## Acetyltransferase family protein (SAUSA300_2460) in Staphylococcus aureus

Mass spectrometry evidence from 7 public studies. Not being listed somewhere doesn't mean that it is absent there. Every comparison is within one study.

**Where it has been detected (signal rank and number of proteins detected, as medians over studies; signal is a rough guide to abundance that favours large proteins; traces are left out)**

cultured cells: no. 570 of 1400 (6 studies, 90 to 910)

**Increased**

6 h vs 3 h of growth [cells of Staphylococcus aureus USA300 LAC grown in TSB]: 2.1× (n=4)
16 h vs 3 h of growth [cells of Staphylococcus aureus USA300 LAC grown in TSB]: 4.3× (n=4)
16 h vs 3 h of growth [secreted proteins from Staphylococcus aureus USA300 LAC cultures grown in TSB]: 5.4× (n=4)

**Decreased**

cefazolin (16 µg/mL) vs untreated [Staphylococcus aureus USA300 JE2 cultures in BHI broth]: 1.5× (n=3)
growth on bovine serum vs growth on BHI [Staphylococcus aureus JE2 (MRSA) cultures grown on agar]: 3.1× (n=5)
growth in milk vs growth on BHI [Staphylococcus aureus JE2 (MRSA) cultures grown on agar]: 4.4× (n=5)

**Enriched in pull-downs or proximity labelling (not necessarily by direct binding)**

probe A-PM-P2 50 µM vs DMSO [probe-labelled Staphylococcus aureus USA300 cells, avidin pull-down]: 4.5× (n=4)